Caenorhabditis elegans rips-1 (Methyltransferase domain-containing protein) [O01593]

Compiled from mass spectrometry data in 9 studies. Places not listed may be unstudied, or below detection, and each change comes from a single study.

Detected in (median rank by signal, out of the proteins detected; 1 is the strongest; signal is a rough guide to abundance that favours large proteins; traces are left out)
- whole animal: #820 of 5000 (3 studies, 690 to 3400)
- whole organism: #1000 of 4400 (2 studies, 760 to 1300)
- L4 larva: #650 of 1700 (1 study)

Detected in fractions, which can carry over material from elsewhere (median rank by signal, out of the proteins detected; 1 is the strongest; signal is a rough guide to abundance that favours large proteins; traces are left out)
- whole animal, insoluble fraction: #570 of 3900 (1 study)

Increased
- young adult Caenorhabditis elegans worms | vhl-1(ok161) mutant vs wild type | 2.8× (n=3)

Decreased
- insoluble protein aggregates from Caenorhabditis elegans | day 6 vs day 0, wild type | 2.8× (n=3)
- whole 4-day-old adult Caenorhabditis elegans EG1285 unc-47p::GFP GABAergic reporter worms | 200 µg/mL silica nanoparticles vs water mock control | 1.7× (n=6)

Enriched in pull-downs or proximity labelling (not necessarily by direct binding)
- GFP-Trap pull-downs from Caenorhabditis elegans | GCN-1 pull-down vs N2 control | quantified only in GCN-1 IP (n=3)
- anti-GFP immunoprecipitates from Caenorhabditis elegans animals | ENDU-2::EGFP pull-down vs control pull-down | quantified only in ENDU-2 IP (n=2)